## V5HM32 (Putative secreted protein), Ixodes ricinus

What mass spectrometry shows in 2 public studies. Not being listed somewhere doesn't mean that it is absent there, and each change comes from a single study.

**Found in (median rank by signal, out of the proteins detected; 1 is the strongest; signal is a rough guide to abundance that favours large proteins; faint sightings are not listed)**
• eggs: #35 of 210 (1 study)
• midgut: #400 of 1100 (1 study)

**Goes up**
• midgut of adult female Ixodes ricinus ticks | 1 day of feeding vs unfed | 2× (n=3)
• midgut of adult female Ixodes ricinus ticks | 3 days of feeding vs unfed | 2.2× (n=3)
• midgut of adult female Ixodes ricinus ticks | 5 days of feeding vs unfed | 2.4× (n=3)
• midgut of adult female Ixodes ricinus ticks | 4 days after detachment vs unfed | 4.3× (n=3)
• midgut of adult female Ixodes ricinus ticks | 6 days after detachment vs unfed | 2.7× (n=3)

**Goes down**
• egg clutches of Ixodes ricinus females | arginine kinase RNAi knockdown vs GFP control RNAi | 4.5× (n=3)